10-formyltetrahydrofolate dehydrogenase (ALDH1L1) in Sus scrofa

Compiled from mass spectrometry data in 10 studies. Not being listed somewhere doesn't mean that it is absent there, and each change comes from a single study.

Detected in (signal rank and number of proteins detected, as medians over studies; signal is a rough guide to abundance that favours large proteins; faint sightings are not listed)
kidney: rank 50 of 3300 (1 study)
liver: rank 76 of 3700 (2 studies, 15 to 140)
breast: rank 390 of 2200 (1 study)
cerebral cortex: rank 980 of 4600 (1 study)
lung: rank 1700 of 4600 (1 study)
caudate nucleus: rank 1900 of 5100 (1 study)
fermented sausage (Sus scrofa with Lactococcus lactis): rank 1300 of 1900 (1 study)

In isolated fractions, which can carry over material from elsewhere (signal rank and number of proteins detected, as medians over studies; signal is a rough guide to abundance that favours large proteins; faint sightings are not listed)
liver, microsomes: rank 9 of 1600 (1 study)
liver, cytosol: rank 11 of 1300 (1 study)
liver, microsomes: rank 46 of 1800 (1 study)
kidney, cytosol: rank 93 of 1600 (1 study)
breast, decellularized extracellular matrix: rank 380 of 1300 (1 study)

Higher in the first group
6 months vs 0 months old, large-body Lijiang pigs [longissimus dorsi muscle of large-body Lijiang pigs]: quantified only in large 6 mo (n=3)